Retinol dehydrogenase 16 (Rdh16) in Mus musculus

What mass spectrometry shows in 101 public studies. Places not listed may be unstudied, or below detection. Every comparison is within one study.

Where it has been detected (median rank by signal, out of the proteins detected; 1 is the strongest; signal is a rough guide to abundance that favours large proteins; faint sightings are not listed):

• kidney tubules  rank 840 of 6100 (2 studies, 800 to 870)
• liver  rank 950 of 4900 (62 studies, middle half 530 to 1500)
• kidney  rank 980 of 4900 (22 studies, middle half 710 to 1500)
• hepatocytes  rank 1600 of 6600 (3 studies, 220 to 1800)
• kidney glomerulus  rank 2000 of 8800 (1 study)
• small intestine  rank 1600 of 3800 (2 studies, 160 to 3100)
• glomerulus  rank 1800 of 4100 (2 studies, 1300 to 2300)
• primary hepatocytes  rank 2100 of 4900 (2 studies, 1300 to 2800)
• kidney (Mus musculus with Mouse kidney parvovirus)  rank 1400 of 2100 (1 study)
• intestinal epithelial cells  rank 2600 of 7300 (1 study)
• intestine  rank 3300 of 8000 (1 study)
• colon  rank 2600 of 3900 (3 studies, 1800 to 6000)
• hypothalamus  rank 3600 of 6000 (1 study)
• spleen  rank 4500 of 8400 (2 studies, 3500 to 5400)
• brain  rank 6900 of 11000 (1 study)

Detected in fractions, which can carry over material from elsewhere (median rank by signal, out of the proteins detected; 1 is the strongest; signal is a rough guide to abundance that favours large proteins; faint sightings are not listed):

• kidney, extracted fraction  rank 240 of 2300 (1 study)
• kidney, integral membranes  rank 220 of 1700 (1 study)
• liver, cytoplasm  rank 660 of 6600 (1 study)
• liver, mitochondria  rank 430 of 2600 (2 studies, 420 to 450)
• liver, membranes  rank 560 of 3500 (1 study)
• kidney tubular epithelial cells, mitochondria  rank 410 of 1400 (1 study)
• intestine, integral membranes  rank 540 of 1900 (1 study)
• liver, nuclear extract  rank 1800 of 6500 (1 study)

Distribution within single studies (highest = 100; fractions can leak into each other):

• liver 100, kidney 47, brain 26

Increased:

• C. rodentium-attached vs non-attached cells, wild-type infection at 6 dpi [EpCAM+ colonic epithelial cells sorted from distal colon of C57BL/6 mice]: 1.6× (n=3)
• C. rodentium-attached vs non-attached cells, CRM12 infection at 6 dpi [EpCAM+ colonic epithelial cells sorted from distal colon of C57BL/6 mice]: 1.4× (n=3)
• 4 weeks vs 1 week of age [kidney of C57BL/6J mice]: 5.2× (n=10)
• DEN-induced tumor vs nontumor tissue of DEN-treated mice [mitochondria isolated from liver of adult C3H/HeJ mice]: 1.7× (n=9)
• lanifibranor (30 mg/kg, 21 days) vs vehicle [liver of female Lal-/- (lysosomal acid lipase-deficient) mice]: 3.5× (n=4)
• fast food-mimicking diet vs low-fat diet, both at 22 °C for 16 weeks [liver of adult male mice]: 1.7× (n=6)
• 24 h 2D culture of primary hepatocytes vs whole liver [primary hepatocytes isolated from liver of adult male C57BL/6NTac mice and 2D-cultured vs liver of adult male C57BL/6NTac mice]: quantified only in Cultured 24 h (n=8)

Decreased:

• liver-specific Uox knockout vs control [kidney of mice with hepatocyte-specific Uox deletion and control mice]: 1.5× (n=6)
• DEN-induced tumor vs saline-treated liver [mitochondria isolated from liver of adult C3H/HeJ mice]: 2.2× (n=8)
• Apc/Smad4 intestinal cancer cachexia vs wild-type littermates, females [liver of C57BL/6N-background mice]: 1.3× (n=2)
• SEKI melanoma xenograft cachexia vs tumour-free controls, females [liver of BALB/c nude mice]: 1.4× (n=2)
• HPRT1 DsiRNA lipid nanoparticles vs no lipid nanoparticles, wild type [liver of mice]: 1.9× (n=3)
• hepatocyte Tsc1 knockout with RagA GTP vs wild type [livers of adult female mice after 24 h fasting]: 1.6× (n=4)
• high-fat diet with ethanol in drinking water vs untreated [peptidisc membrane protein library from liver of mice]: 2.4× (n=3)
• liver-specific Lonp1 knockout vs wild type [liver of mice]: 1.6× (n=3)

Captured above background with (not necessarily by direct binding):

• probe 3aa-labelled enrichment vs no-probe control [streptavidin enrichments from pieces of mouse liver incubated with clickable probes]: 2.5× (n=6)

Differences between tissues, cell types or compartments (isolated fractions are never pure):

• kidney vs brain [Mus musculus]: 1.8× higher (n=2)
• lobule layer 8 vs lobule layer 1 [hepatocytes sorted by CD73 and E-cadherin from mouse liver]: 13× lower (n=5)
• liver vs brain [Mus musculus]: 3.8× higher (n=2)
• lung vs liver [Mus musculus membranes]: quantified only in Liver untreated (n=3)
• lung vs liver, ZT7 [Mus musculus nuclear extract]: quantified only in Liver ZT7 (n=3)
• lung vs liver, ZT10 [Mus musculus nuclear extract]: quantified only in Liver ZT10 (n=3)